cyp-31a3 (CYtochrome P450 family) in Caenorhabditis elegans

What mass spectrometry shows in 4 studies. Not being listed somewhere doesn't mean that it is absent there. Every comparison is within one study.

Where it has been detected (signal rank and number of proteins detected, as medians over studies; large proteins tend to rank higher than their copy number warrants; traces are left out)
- whole organism | no. 3000 of 4900 (2 studies, 2900 to 3100)

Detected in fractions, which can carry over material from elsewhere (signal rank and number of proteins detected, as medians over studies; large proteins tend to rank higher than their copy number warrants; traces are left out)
- whole animal, polysomes | no. 690 of 2900 (1 study)

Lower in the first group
- day 6 vs day 0, wild type, in insoluble protein aggregates from Caenorhabditis elegans: 1.9-fold (n=3)

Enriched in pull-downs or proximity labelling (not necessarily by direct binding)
- SUTU-7::TurboID pull-down vs rab-3 promoter TurboID control pull-down, in streptavidin pull-downs from whole-worm lysates of Caenorhabditis elegans: quantified only in SUTU-7 TurboID (n=3)